Title: Sus scrofa NDUFA7 NADH dehydrogenase [ubiquinone] 1 alpha subcomplex subunit 7

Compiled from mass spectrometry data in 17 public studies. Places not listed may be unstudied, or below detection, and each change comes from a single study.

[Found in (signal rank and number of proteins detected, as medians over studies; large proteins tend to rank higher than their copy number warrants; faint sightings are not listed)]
- heart left ventricle [no. 250 of 1300 (1 study)]
- heart [no. 500 of 2400 (1 study)]
- skeletal muscle [no. 490 of 1900 (2 studies, 310 to 670)]
- sperm [no. 410 of 1300 (1 study)]
- caudate nucleus [no. 850 of 5100 (1 study)]
- heart [no. 470 of 1400 (1 study)]
- cerebral cortex [no. 900 of 4600 (1 study)]
- lung [no. 430 of 920 (1 study)]
- longissimus dorsi muscle [no. 1100 of 5100 (1 study)]
- anterior pituitary cells [no. 1500 of 6400 (1 study)]
- pancreas [no. 1700 of 6500 (2 studies, 1600 to 1800)]
- fermented sausage (Sus scrofa with Lactococcus lactis) [no. 980 of 1900 (1 study)]
- pancreatic ductal organoids [no. 2600 of 8300 (1 study)]
- granulosa cells [no. 2300 of 4300 (1 study)]
- peripheral blood mononuclear cells [no. 2000 of 2800 (1 study)]
- lung [no. 4100 of 6100 (1 study)]

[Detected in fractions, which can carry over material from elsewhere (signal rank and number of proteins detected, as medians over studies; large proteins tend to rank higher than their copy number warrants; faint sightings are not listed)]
- gastric parietal cells, stimulation-associated vesicles [no. 560 of 2400 (1 study)]

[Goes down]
- Duchenne muscular dystrophy model (DMD exon 52 deletion) vs wild type — skeletal muscle (tibialis cranialis) of 3.5-month-old pigs — 1.9× (n=3)